== N-Acetylanthranilic acid ==

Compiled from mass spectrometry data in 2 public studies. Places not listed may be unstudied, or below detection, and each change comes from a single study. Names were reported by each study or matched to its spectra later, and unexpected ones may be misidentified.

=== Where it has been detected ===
  small cell lung cancer cells (Mus musculus)	1 study
  cultured cells (Trypanosoma brucei brucei)	1 study

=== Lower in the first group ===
  MIPS15 (1 µM, 5 h) vs DMSO, in cultured bloodstream-form Trypanosoma brucei brucei strain 427 cells: 2× (n=4)